**TG 18:2_18:2_20:5**

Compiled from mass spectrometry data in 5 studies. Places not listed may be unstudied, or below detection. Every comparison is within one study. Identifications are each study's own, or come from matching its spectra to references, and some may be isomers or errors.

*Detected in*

- blood plasma (Homo sapiens) — 1 study
- testis (Mus musculus) — 1 study
- liver (Mus musculus) — 1 study
- liver tumor (Mus musculus) — 1 study

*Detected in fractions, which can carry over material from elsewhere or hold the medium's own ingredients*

- heart, mitochondria (Mus musculus) — 1 study
- blood plasma, lipoprotein fractions (Mus musculus) — 1 study